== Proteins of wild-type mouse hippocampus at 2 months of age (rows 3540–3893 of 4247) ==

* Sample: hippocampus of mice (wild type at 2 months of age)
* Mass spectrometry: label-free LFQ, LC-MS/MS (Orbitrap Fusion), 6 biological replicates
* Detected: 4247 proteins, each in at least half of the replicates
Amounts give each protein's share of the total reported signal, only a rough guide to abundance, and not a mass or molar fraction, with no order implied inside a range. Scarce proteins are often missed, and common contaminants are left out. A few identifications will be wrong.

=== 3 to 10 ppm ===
* 5730455P16Rik
* Aarsd1
* Acan
* Acp2
* Adgra1
* Agpat5
* Akap10
* Akt1s1
* Ankrd28
* Ankrd29
* Anp32e
* Apba1
* Apip
* Arhgef6
* Arl6
* Atg9a
* Atp1a4
* Atrn
* Bad
* Bcam
* Bcas2
* Bcat2
* Becn1
* Bloc1s2
* Bltp1
* Bmpr2
* Bpnt2
* Btf3
* Ca1
* Cbln1
* Cbs
* Ccdc124
* Ccdc88a
* Ccm2
* Cd99
* Cdc5l
* Cdk18
* Chkb
* Cldn10
* Cldn12
* Clec2l
* Cnpy3
* Coa6
* Col1a2
* Commd5
* Commd6
* Cpne3
* Cpox
* Cryzl2
* Cspg4
* Cutc
* Cyp2j9
* Dab2ip
* Ddx23
* Ddx3y
* Dhcr7
* Dhx57
* Dock1
* Dock10
* Dop1a
* Dtd2
* Dtx3
* Ecsit
* Efl1
* Egfr
* Eif2a
* Enpp5
* Eny2
* Erbin
* Erlec1
* Erlin1
* Exoc6
* Extl2
* Fam151b
* Fbxo21
* Fcsk
* Fdxr
* Fez1
* Fnbp1
* Fnbp1l
* Folh1
* Frmd4a
* Fto
* Fundc1
* Garem1
* Gbf1
* Gfra2
* Gfus
* Glb1
* Golga7
* GOLGA7B
* Golt1b
* Gria4
* Grsf1
* Hdac6
* Hdgfl2
* Hecw2
* Herc1
* Herc4
* Hmbs
* Hmg20a
* Hmgn2
* Hmgn5
* Iglon5
* Il1rapl1
* Ilk
* Inpp5f
* Iqcb1
* Itch
* Jph1
* Kazn
* Kcna6
* Kcnh2
* Klf10
* Kng1
* Lgi2
* Limch1
* Lpcat1
* Lrrc4c
* Lsm12
* Ly6e
* Lyplal1
* Lztr1
* Mapk8
* Mapk9
* Mkln1
* Mllt11
* Mrpl1
* Mrpl10
* Mrpl22
* Mrpl46
* Mrps34
* Mrps5
* Mrps9
* Mta1
* Mtmr12
* Mtmr7
* Mybbp1a
* Myo1b
* Nck1
* Ncoa5
* Nek9
* Nell2
* Ngly1
* Nhsl2
* Nlrx1
* Nova1
* Nqo2
* Nsdhl
* Nudt18
* Odr4
* Otud7a
* Oxsm
* Pacs2
* Parp1
* Pcdh10
* Pgm2
* Pgs1
* Phkb
* Pip4p1
* Pisd
* Plcg2
* Plekha5
* Pnpt1
* Ppp1r12b
* Ppp1r12c
* Prkaa2
* Prkra
* Prmt3
* Prpf40a
* Psmf1
* Ptbp3
* Ptdss2
* Ptpmt1
* Ptpn1
* Qrsl1
* Rab22a
* Rab9a
* Raph1
* Rasa3
* Rcn1
* Rdh11
* Reep1
* Rfk
* Rgs20
* Rlbp1
* Rmnd1
* Rnf126
* Rnf141
* Scn3b
* Scn8a
* Sdc3
* Sec16a
* Selenof
* Serpine2
* Sf3b5
* Shoc2
* Skic2
* Slc12a9
* Slc23a2
* Smim1
* Snf8
* Snrnp40
* Snrpc
* Sntb1
* Snx16
* Snx17
* Snx7
* Sorcs2
* Sox6
* Spart
* Spast
* Sphk2
* Spire1
* Srp19
* Srpk1
* Stat3
* Stim2
* Strada
* Stx8
* Sugp2
* Suox
* Supt5h
* Tacc2
* Tango2
* Taok2
* Tbc1d9b
* Tbcc
* Thtpa
* Tinagl1
* Tkfc
* Tmcc1
* Tmed4
* Tmem178b
* Tmt1a
* Trappc13
* Tsc1
* Tspan9
* Ttc9
* Txndc9
* Ube2g1
* Ube2h
* Ube2r2
* Ube4b
* Ubxn7
* Uckl1
* Ufl1
* Uqcc2
* Uros
* Usp9y
* Vldlr
* Yars2
* Yif1b
* Zc3h7b
* Zdhhc5
* Zmym3
* Znf583
* Zw10

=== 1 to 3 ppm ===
* Agps
* Aifm3
* Anapc1
* Angel2
* Apc
* Ate1
* Bcl11a
* Ccdc93
* Cds1
* Commd4
* Cox20
* Cpt2
* Csk
* Csnk1e
* Ctif
* Ctsz
* Des
* Dnajb5
* Eif2b2
* Eif2b4
* Fads2
* Fbxl15
* Gigyf2
* Gipc2
* Golga1
* Hapln2
* Ids
* Igbp1
* Ipcef1
* Ipo11
* Kcnc2
* Kif5a
* Lmo7
* Lrrc8c
* Maea
* Maged1
* Map4
* Mark4
* Mast1
* Mcrs1
* Miga2
* Mrpl2
* Mrpl23
* Mrpl41
* Mrpl50
* Mrpl53
* Mrps23
* Mrps35
* Mturn
* Myo1c
* Ndufaf5
* Nek7
* Nhp2
* Nipa1
* Nsg2
* Nucb2
* Nup133
* Pacsin3
* Pcdh7
* Pex5
* Phf5a
* Poldip3
* Ppm1l
* Ppp4r4
* Prpf31
* Prr7
* Uncharacterized protein C2orf72 homolog (Q9CYS6)
* Rhof
* Rmnd5a
* Rpp14
* Samhd1
* Sephs2
* Septin10
* Shisa9
* Slc22a23
* Slc39a7
* Slitrk1
* Slitrk5
* Smad4
* Spon1
* Stard10
* Tanc1
* Tars2
* Tbck
* Tmem106b
* Tmem132a
* Tmem14c
* Tnpo1
* Tns3
* Tor1a
* Tp53bp1
* Usp39
* Vps26c
* Wdr45
* Xkr4
* Zbtb8os